== APPL2 (Adaptor protein, phosphotyrosine interacting with PH domain and leucine zipper 2), Sus scrofa [F6Q7B0] ==

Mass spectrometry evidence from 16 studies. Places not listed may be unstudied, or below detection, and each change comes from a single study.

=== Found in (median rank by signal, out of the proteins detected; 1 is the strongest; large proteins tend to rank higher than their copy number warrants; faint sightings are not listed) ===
• granulosa cells	no. 1200 of 4300 (1 study)
• cerebral cortex	no. 1400 of 4600 (1 study)
• pituitary gland	no. 1700 of 6400 (1 study)
• left atrium	no. 1500 of 5200 (1 study)
• caudate nucleus	no. 1600 of 5100 (1 study)
• left ventricle	no. 1600 of 5000 (1 study)
• pancreatic ductal organoids	no. 2200 of 8300 (1 study)
• longissimus dorsi muscle	no. 1800 of 5100 (1 study)
• pancreas	no. 2000 of 6500 (2 studies, 960 to 3100)
• right ventricle	no. 1800 of 5000 (1 study)
• lung lower lobe	no. 1500 of 3200 (1 study)
• proximal colon	no. 1600 of 3500 (1 study)
• endometrium	no. 1900 of 5100 (1 study)
• lung upper lobe	no. 1500 of 2900 (1 study)
• distal colon	no. 1600 of 3200 (1 study)
• lung	no. 1900 of 4600 (1 study)
• right atrium	no. 2000 of 5200 (1 study)
• lung	no. 2000 of 4200 (2 studies, 1500 to 2600)
• anterior pituitary cells	no. 2700 of 6400 (1 study)
• kidney	no. 2000 of 3300 (1 study)